Title: phrB Deoxyribodipyrimidine photolyase in Pseudomonas putida

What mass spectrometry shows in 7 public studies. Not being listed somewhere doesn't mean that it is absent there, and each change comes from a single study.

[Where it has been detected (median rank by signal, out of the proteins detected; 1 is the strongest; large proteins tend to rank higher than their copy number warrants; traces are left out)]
- cultured cells	#1300 of 2000 (6 studies, 900 to 1500)

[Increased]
- 48 h vs 8 h in deepwell plates — Pseudomonas putida KT2440 engineered strain 2595 — 2.8× (n=3)

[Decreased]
- L-malate added to D-alanine vs D-alanine alone — engineered Pseudomonas putida KT2440 strain grown in M9 minimal medium — 5.9× (n=3)
- p-coumarate added to D-alanine and L-malate vs D-alanine and L-malate alone — engineered Pseudomonas putida KT2440 strain grown in M9 minimal medium — quantified only in alanine + malate (n=3)